**LTA4H (Leukotriene A(4) hydrolase), Gallus gallus**

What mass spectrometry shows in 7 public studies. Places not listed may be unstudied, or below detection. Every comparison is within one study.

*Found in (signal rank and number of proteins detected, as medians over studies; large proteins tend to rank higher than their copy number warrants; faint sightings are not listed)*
• bursa of Fabricius (Gallus gallus with Reticuloendotheliosis virus); no. 320 of 5600 (1 study)
• midbrain; no. 390 of 5800 (1 study)
• blood plasma; no. 240 of 660 (1 study)
• chondrogenic micromass culture; no. 820 of 5900 (1 study)
• brain; no. 910 of 6300 (1 study)
• DT40 cells; no. 840 of 4100 (1 study)
• liver; no. 1200 of 5300 (1 study)

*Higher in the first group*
• day 6 vs day 1 of chondrogenic culture [chondrogenic micromass cultures from chicken embryonic limb bud chondroprogenitor cells]: 1.8x (n=3)